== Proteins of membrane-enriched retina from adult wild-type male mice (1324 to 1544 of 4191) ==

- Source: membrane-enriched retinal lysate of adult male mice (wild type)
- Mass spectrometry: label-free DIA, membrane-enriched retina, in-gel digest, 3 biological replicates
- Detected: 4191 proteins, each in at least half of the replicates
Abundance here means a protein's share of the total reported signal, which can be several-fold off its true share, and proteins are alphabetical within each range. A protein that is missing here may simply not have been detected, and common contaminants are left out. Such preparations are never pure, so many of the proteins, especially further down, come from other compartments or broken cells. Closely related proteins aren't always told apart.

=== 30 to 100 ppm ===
Symbol,Accession,Protein,Known location
Abca13,Q5SSE9,ATP-binding cassette sub-family A member 13,cytoplasmic vesicle membrane
Abcb8,Q9CXJ4,Mitochondrial potassium channel ATP-binding subunit,mitochondrion
Ache,P21836,Acetylcholinesterase,synapse and secreted
Acot11,Q8VHQ9,Acyl-coenzyme A thioesterase 11,mitochondrion and cytoplasm
Acsf3,Q3URE1,"Malonate--CoA ligase ACSF3, mitochondrial",mitochondrion
Adam22,Q9R1V6,Disintegrin and metalloproteinase domain-containing protein 22,cell membrane and cell projection
Adarb1,Q91ZS8,Double-stranded RNA-specific editase 1,nucleus and nucleolus
Agpat1,O35083,1-acyl-sn-glycerol-3-phosphate acyltransferase alpha,endoplasmic reticulum
Agpat5,Q9D1E8,1-acyl-sn-glycerol-3-phosphate acyltransferase epsilon,endoplasmic reticulum and nucleus
Akap1,O08715,"A-kinase anchor protein 1, mitochondrial",mitochondrion and endoplasmic reticulum
Akr1b1,P45376,Aldo-keto reductase family 1 member B1,cytoplasm
Aldh7a1,Q9DBF1,Alpha-aminoadipic semialdehyde dehydrogenase,cytoplasm and cytosol
Appl1,Q8K3H0,DCC-interacting protein 13-alpha,early endosome membrane and nucleus
Arfgap1,Q9EPJ9,ADP-ribosylation factor GTPase-activating protein 1,cytoplasm and Golgi
Arl6ip5,Q8R5J9,PRA1 family protein 3,endoplasmic reticulum and cell membrane
Arpc5l,Q9D898,Actin-related protein 2/3 complex subunit 5-like protein,cytoplasm and cytoskeleton
Asl,Q91YI0,Argininosuccinate lyase,
Atic,Q9CWJ9,Bifunctional purine biosynthesis protein ATIC,cytoplasm and cytosol
Atp13a1,Q9EPE9,Endoplasmic reticulum transmembrane helix translocase,endoplasmic reticulum
Atp2c1,Q80XR2,Calcium-transporting ATPase type 2C member 1,Golgi
Atxn2l,Q7TQH0,Ataxin-2-like protein,membrane and cytoplasm
Blmh,Q8R016,Bleomycin hydrolase,cytoplasm and cytoplasmic granule
Bphl,Q8R164,Serine hydrolase BPHL,mitochondrion
Cars1,Q9ER72,"Cysteine--tRNA ligase, cytoplasmic",cytoplasm
Cask,O70589,Peripheral plasma membrane protein CASK,nucleus and cytoplasm
Ccdc51,Q3URS9,Mitochondrial potassium channel,mitochondrion
Cdk5,P49615,Cyclin-dependent kinase 5,nucleus and cytoplasm
Celf1,P28659,CUGBP Elav-like family member 1,nucleus and cytoplasm
Clasp2,Q8BRT1,CLIP-associating protein 2,cytoplasm and cytoskeleton
Clptm1,Q8VBZ3,Putative lipid scramblase CLPTM1,membrane
Clu,Q06890,Clusterin,secreted and nucleus
Cmas,Q99KK2,N-acylneuraminate cytidylyltransferase,nucleus
Cmtr1,Q9DBC3,Cap-specific mRNA (nucleoside-2'-O-)-methyltransferase 1,nucleus
Cnnm3,Q32NY4,Metal transporter CNNM3,cell membrane
Cnnm4,Q69ZF7,Metal transporter CNNM4,cell membrane
Cnp,P16330,"2',3'-cyclic-nucleotide 3'-phosphodiesterase",membrane and melanosome
Cops6,O88545,COP9 signalosome complex subunit 6,cytoplasm and nucleus
Cpeb3,Q7TN99,Cytoplasmic polyadenylation element-binding protein 3,cytoplasm and nucleus
Cpne1,Q8C166,Copine-1,nucleus and cytoplasm
Cspg4,Q8VHY0,Chondroitin sulfate proteoglycan 4,cell membrane and apical cell membrane
Ctbp1,O88712,C-terminal-binding protein 1,cytoplasm and nucleus
Cul5,Q9D5V5,Cullin-5,nucleus
Cxadr,P97792,Coxsackievirus and adenovirus receptor homolog,cell membrane and basolateral cell membrane
Dars2,Q8BIP0,"Aspartate--tRNA ligase, mitochondrial",mitochondrion
Ddx19a,Q61655,ATP-dependent RNA helicase DDX19A,cytoplasm and nucleus
Dhx29,Q6PGC1,ATP-dependent RNA helicase DHX29,cytoplasm
Dhx30,Q99PU8,ATP-dependent RNA helicase DHX30,cytoplasm and mitochondrion
Dhx36,Q8VHK9,ATP-dependent DNA/RNA helicase DHX36,nucleus and cytoplasm
Diras2,Q5PR73,GTP-binding protein Di-Ras2,cell membrane
Dkc1,Q9ESX5,H/ACA ribonucleoprotein complex subunit DKC1,nucleus and nucleolus
Dnajc7,Q9QYI3,DnaJ homolog subfamily C member 7,cytoplasm and nucleus
Dpm1,O70152,Dolichol-phosphate mannosyltransferase subunit 1,endoplasmic reticulum
Dync1li2,Q6PDL0,Cytoplasmic dynein 1 light intermediate chain 2,cytoplasm and cytoskeleton
Edc4,Q3UJB9,Enhancer of mRNA-decapping protein 4,cytoplasm and p-body
Ehd3,Q9QXY6,EH domain-containing protein 3,recycling endosome membrane and cell membrane
Eif2a,Q8BJW6,Eukaryotic translation initiation factor 2A,
Eif6,O55135,Eukaryotic translation initiation factor 6,cytoplasm and nucleus
Emb,P21995,Embigin,cell membrane and synapse
Emc8,O70378,ER membrane protein complex subunit 8,endoplasmic reticulum
Epha2,Q03145,Ephrin type-A receptor 2,cell membrane and cell projection
Ergic1,Q9DC16,Endoplasmic reticulum-Golgi intermediate compartment protein 1,endoplasmic reticulum and Golgi
Esd,Q9R0P3,S-formylglutathione hydrolase,cytoplasm and cytoplasmic vesicle
Exoc8,Q6PGF7,Exocyst complex component 8,cytoplasm and perinuclear region
Fip1l1,Q9D824,Pre-mRNA 3'-end-processing factor FIP1,nucleus
Fis1,Q9CQ92,Mitochondrial fission 1 protein,mitochondrion and peroxisome
Flna,Q8BTM8,Filamin-A,cytoplasm and cell cortex
Flnb,Q80X90,Filamin-B,cytoplasm and cell cortex
G6pdx,Q00612,Glucose-6-phosphate 1-dehydrogenase X,cytoplasm and cytosol
Gad2,P48320,Glutamate decarboxylase 2,cytoplasm and cytosol
Gba1,P17439,Lysosomal acid glucosylceramidase,lysosome
Gba2,Q69ZF3,Non-lysosomal glucosylceramidase,endoplasmic reticulum and Golgi
Gdap1l1,Q8VE33,Ganglioside-induced differentiation-associated protein 1-like 1,
Glb1l2,Q3UPY5,Beta-galactosidase-1-like protein 2,secreted
Gmps,Q3THK7,GMP synthase [glutamine-hydrolyzing],cytoplasm and cytosol
Gnl3l,Q6PGG6,Guanine nucleotide-binding protein-like 3-like protein,nucleus and nucleolus
Gpd1l,Q3ULJ0,Glycerol-3-phosphate dehydrogenase 1-like protein,cytoplasm
Gria1,P23818,Glutamate receptor 1,cell membrane and endoplasmic reticulum
Grip1,Q925T6,Glutamate receptor-interacting protein 1,membrane and cytoplasmic vesicle
Guca1b,Q8VBV8,Guanylyl cyclase-activating protein 2,cell membrane and photoreceptor inner segment
Gucy1b1,O54865,Guanylate cyclase soluble subunit beta-1,cytoplasm
Guk1,Q64520,Guanylate kinase,photoreceptor inner segment and cytoplasm
Hint2,Q9D0S9,Adenosine 5'-monophosphoramidase HINT2,mitochondrion
Huwe1,Q7TMY8,E3 ubiquitin-protein ligase HUWE1,cytoplasm and nucleus
Icmt,Q9EQK7,Protein-S-isoprenylcysteine O-methyltransferase,endoplasmic reticulum
Igsf21,Q7TNR6,Immunoglobulin superfamily member 21,postsynaptic cell membrane
Ints7,Q7TQK1,Integrator complex subunit 7,nucleus and chromosome
Ipo7,Q9EPL8,Importin-7,cytoplasm and nucleus
Iqgap2,Q3UQ44,Ras GTPase-activating-like protein IQGAP2,
Isoc2a,P85094,Isochorismatase domain-containing protein 2A,cytoplasm and nucleus
Kif2a,P28740,Kinesin-like protein KIF2A,cytoplasm and cytoskeleton
Kif5c,P28738,Kinesin heavy chain isoform 5C,cytoplasm and cytoskeleton
Lima1,Q9ERG0,LIM domain and actin-binding protein 1,cytoplasm and cell junction
Lingo3,Q6GQU6,Leucine-rich repeat and immunoglobulin-like domain-containing nogo receptor-interacting protein 3,membrane
Llgl2,Q3TJ91,LLGL scribble cell polarity complex component 2,cytoplasm
Lman2,Q9DBH5,Vesicular integral-membrane protein VIP36,Golgi
Lnpep,Q8C129,Leucyl-cystinyl aminopeptidase,cell membrane and endomembrane system
Lnpk,Q7TQ95,Endoplasmic reticulum junction formation protein lunapark,endoplasmic reticulum
Lrig1,P70193,Leucine-rich repeats and immunoglobulin-like domains protein 1,cell membrane
Man2a2,Q8BRK9,Alpha-mannosidase 2x,Golgi
Map3k5,O35099,Mitogen-activated protein kinase kinase kinase 5,cytoplasm and endoplasmic reticulum
Mapk10,Q61831,Mitogen-activated protein kinase 10,cytoplasm and membrane
Mbnl2,Q8C181,Muscleblind-like protein 2,nucleus and cytoplasm
Mccc1,Q99MR8,"Methylcrotonoyl-CoA carboxylase subunit alpha, mitochondrial",mitochondrion
Mlec,Q6ZQI3,Malectin,endoplasmic reticulum
Msi2,Q920Q6,RNA-binding protein Musashi homolog 2,cytoplasm
Mtcl3,Q6NZL0,Microtubule cross-linking factor 3,membrane
Mtnd5,P03921,NADH-ubiquinone oxidoreductase chain 5,mitochondrion
Mtrex,Q9CZU3,Exosome RNA helicase MTR4,nucleus and nucleoplasm
Mvp,Q9EQK5,Major vault protein,cytoplasm and nucleus
Myo7a,P97479,Unconventional myosin-VIIa,cytoplasm and cell cortex
Myof,Q69ZN7,Myoferlin,cell membrane and nucleus
Naga,Q9QWR8,Alpha-N-acetylgalactosaminidase,lysosome
Nap1l4,Q78ZA7,Nucleosome assembly protein 1-like 4,nucleus and cytoplasm
Ncald,Q91X97,Neurocalcin-delta,
Ndufa12,Q7TMF3,NADH dehydrogenase [ubiquinone] 1 alpha subcomplex subunit 12,mitochondrion
Ndufb9,Q9CQJ8,NADH dehydrogenase [ubiquinone] 1 beta subcomplex subunit 9,mitochondrion
Nif3l1,Q9EQ80,NIF3-like protein 1,cytoplasm and nucleus
Nt5dc3,Q3UHB1,5'-nucleotidase domain-containing protein 3,
Nup155,Q99P88,Nuclear pore complex protein Nup155,nucleus and nuclear pore complex
Ociad1,Q9CRD0,OCIA domain-containing protein 1,endosome
Pacsin2,Q9WVE8,Protein kinase C and casein kinase substrate in neurons protein 2,cytoplasm and cytoskeleton
Pafah1b3,Q61205,Platelet-activating factor acetylhydrolase IB subunit alpha1,cytoplasm
Paics,Q9DCL9,Bifunctional phosphoribosylaminoimidazole carboxylase/phosphoribosylaminoimidazole succinocarboxamide synthetase,
Pcif1,P59114,mRNA (2'-O-methyladenosine-N(6)-)-methyltransferase,nucleus
Pcyox1l,Q8C7K6,Prenylcysteine oxidase 1-like,secreted
Pfn2,Q9JJV2,Profilin-2,cytoplasm and cytoskeleton
Pgap1,Q3UUQ7,GPI inositol-deacylase,endoplasmic reticulum
Pgk2,P09041,Phosphoglycerate kinase 2,cytoplasm
Pigs,Q6PD26,GPI-anchor transamidase component PIGS,endoplasmic reticulum
Pkp4,Q68FH0,Plakophilin-4,cell junction and desmosome
Plch2,A2AP18,"1-phosphatidylinositol 4,5-bisphosphate phosphodiesterase eta-2",cytoplasm and cell membrane
Pld3,O35405,5'-3' exonuclease PLD3,endoplasmic reticulum and lysosome
Plekhb1,Q9QYE9,Pleckstrin homology domain-containing family B member 1,membrane and cytoplasm
Ppa2,Q91VM9,"Inorganic pyrophosphatase 2, mitochondrial",mitochondrion
Prkaca,P05132,cAMP-dependent protein kinase catalytic subunit alpha,cytoplasm and cell membrane
Prkra,Q9WTX2,Interferon-inducible double-stranded RNA-dependent protein kinase activator A,cytoplasm and perinuclear region
Prmt1,Q9JIF0,Protein arginine N-methyltransferase 1,nucleus and nucleoplasm
Prp4k,Q61136,Serine/threonine-protein kinase PRP4 homolog,nucleus and chromosome
Prpf3,Q922U1,U4/U6 small nuclear ribonucleoprotein Prp3,nucleus
Ptdss2,Q9Z1X2,Phosphatidylserine synthase 2,endoplasmic reticulum and membrane
Ptges2,Q8BWM0,Prostaglandin E synthase 2,Golgi and nucleus
Ptges3,Q9R0Q7,Prostaglandin E synthase 3,cytoplasm
Ptk7,Q8BKG3,Inactive tyrosine-protein kinase 7,membrane and cell junction
Ptpn11,P35235,Tyrosine-protein phosphatase non-receptor type 11,cytoplasm
Pycr3,Q9DCC4,Pyrroline-5-carboxylate reductase 3,cytoplasm
Pzp,Q61838,Pregnancy zone protein,secreted
Rab11fip5,Q8R361,Rab11 family-interacting protein 5,cytoplasm and recycling endosome membrane
Rab38,Q8QZZ8,Ras-related protein Rab-38,cell membrane and cytoplasmic vesicle
Rab6b,P61294,Ras-related protein Rab-6B,Golgi and endoplasmic reticulum
Rap1gds1,E9Q912,Rap1 GTPase-GDP dissociation stimulator 1,cytoplasm and cytosol
Raver1,Q9CW46,Ribonucleoprotein PTB-binding 1,nucleus and cytoplasm
Rbm10,Q99KG3,RNA-binding protein 10,nucleus
Rdh11,Q9QYF1,Retinol dehydrogenase 11,endoplasmic reticulum
Rnmt,Q9D0L8,mRNA cap guanine-N(7) methyltransferase,nucleus
Rnps1,Q99M28,RNA-binding protein with serine-rich domain 1,nucleus and cytoplasm
RO60,O08848,RNA-binding protein Ro60,cytoplasm
Rpl38,Q9JJI8,Large ribosomal subunit protein eL38,cytoplasm
Rplp2,P99027,Large ribosomal subunit protein P2,
Rrbp1,Q99PL5,Ribosome-binding protein 1,endoplasmic reticulum
Rrp1b,Q91YK2,Ribosomal RNA processing protein 1 homolog B,nucleus and nucleolus
RtcA,Q9D7H3,RNA 3'-terminal phosphate cyclase,nucleus and nucleoplasm
Sars1,P26638,"Serine--tRNA ligase, cytoplasmic",cytoplasm and nucleus
Scai,Q8C8N2,Protein SCAI,membrane and nucleus
Scamp3,O35609,Secretory carrier-associated membrane protein 3,membrane
Scfd1,Q8BRF7,Sec1 family domain-containing protein 1,cytoplasm and endoplasmic reticulum
Sec23b,Q9D662,Protein transport protein Sec23B,cytoplasmic vesicle and copii-coated vesicle membrane
Sec61a1,P61620,Protein transport protein Sec61 subunit alpha isoform 1,endoplasmic reticulum
Selenbp1,P17563,Methanethiol oxidase,nucleus and cytoplasm
Septin2,P42208,Septin-2,cytoplasm and cytoskeleton
Serbp1,Q9CY58,SERPINE1 mRNA-binding protein 1,cytoplasm and nucleus
Set,Q9EQU5,Protein SET,cytoplasm and cytosol
Sf3a2,Q62203,Splicing factor 3A subunit 2,nucleus
Slc23a2,Q9EPR4,Solute carrier family 23 member 2,cell membrane
Slc44a2,Q8BY89,Choline transporter-like protein 2,cell membrane and mitochondrion
Slc4a7,Q8BTY2,Sodium bicarbonate cotransporter 3,basolateral cell membrane and apical cell membrane
Snrpa1,P57784,U2 small nuclear ribonucleoprotein A',nucleus
Snrpe,P62305,Small nuclear ribonucleoprotein E,cytoplasm and cytosol
Sntb2,Q61235,Beta-2-syntrophin,membrane and cytoplasmic vesicle
Snx1,Q9WV80,Sorting nexin-1,endosome membrane and Golgi
Snx12,O70493,Sorting nexin-12,membrane
Snx2,Q9CWK8,Sorting nexin-2,early endosome membrane and cell projection
Sptb,P15508,"Spectrin beta chain, erythrocytic",cytoplasm and cytoskeleton
Srsf5,O35326,Serine/arginine-rich splicing factor 5,nucleus
Srsf6,Q3TWW8,Serine/arginine-rich splicing factor 6,nucleus
St13,Q99L47,Hsc70-interacting protein,cytoplasm
Stk39,Q9Z1W9,STE20/SPS1-related proline-alanine-rich protein kinase,cytoplasm and nucleus
Suox,Q8R086,"Sulfite oxidase, mitochondrial",mitochondrion
Sympk,Q80X82,Symplekin,cytoplasm and cytoskeleton
Syt2,P46097,Synaptotagmin-2,cytoplasmic vesicle and secretory vesicle
Tagln3,Q9R1Q8,Transgelin-3,
Tamm41,Q3TUH1,"Phosphatidate cytidylyltransferase, mitochondrial",mitochondrion
Tcea1,P10711,Transcription elongation factor A protein 1,nucleus
Tenm4,Q3UHK6,Teneurin-4,cell membrane and cell projection
Them6,Q80ZW2,Protein THEM6,secreted
Thoc1,Q8R3N6,THO complex subunit 1,nucleus and nucleoplasm
Thrap3,Q569Z6,Thyroid hormone receptor-associated protein 3,nucleus and nucleoplasm
Timmdc1,Q8BUY5,"Complex I assembly factor TIMMDC1, mitochondrial",mitochondrion
Tmem43,Q9DBS1,Transmembrane protein 43,endoplasmic reticulum and nucleus
Tmem63b,Q3TWI9,Mechanosensitive cation channel TMEM63B,cell membrane and endoplasmic reticulum
Tmem67,Q8BR76,Meckelin,cell membrane and endoplasmic reticulum
Tmx2,Q9D710,Thioredoxin-related transmembrane protein 2,endoplasmic reticulum and mitochondrion
Tollip,Q9QZ06,Toll-interacting protein,cytoplasm and endosome
Tpbg,Q9Z0L0,Trophoblast glycoprotein,cell membrane
Trappc11,B2RXC1,Trafficking protein particle complex subunit 11,Golgi
Trappc12,Q8K2L8,Trafficking protein particle complex subunit 12,endoplasmic reticulum and nucleus
Ttyh3,Q6P5F7,Protein tweety homolog 3,cell membrane
Tubb2b,Q9CWF2,Tubulin beta-2B chain,cytoplasm and cytoskeleton
Tubg1/Tubg2,P83887,Tubulin gamma-1 chain,cytoplasm and cytoskeleton
Txndc12,Q9CQU0,Thioredoxin domain-containing protein 12,endoplasmic reticulum
Uchl5,Q9WUP7,Ubiquitin carboxyl-terminal hydrolase isozyme L5,cytoplasm and nucleus
Uqcr10,Q8R1I1,Cytochrome b-c1 complex subunit 9,mitochondrion
Usp5,P56399,Ubiquitin carboxyl-terminal hydrolase 5,cytoplasm and stress granule
Usp7,Q6A4J8,Ubiquitin carboxyl-terminal hydrolase 7,nucleus and cytoplasm
Vps16,Q920Q4,Vacuolar protein sorting-associated protein 16 homolog,late endosome membrane and lysosome
Vps18,Q8R307,Vacuolar protein sorting-associated protein 18 homolog,late endosome membrane and lysosome
Vps26a,P40336,Vacuolar protein sorting-associated protein 26A,cytoplasm and endosome membrane
Vps52,Q8C754,Vacuolar protein sorting-associated protein 52 homolog,Golgi and endosome membrane
Wfs1,P56695,Wolframin,endoplasmic reticulum and cytoplasmic vesicle
Yes1,Q04736,Tyrosine-protein kinase Yes,cell membrane and cytoplasm
Ylpm1,Q9R0I7,YLP motif-containing protein 1,nucleus
Znf207,Q9JMD0,BUB3-interacting and GLEBS motif-containing protein ZNF207,nucleus and chromosome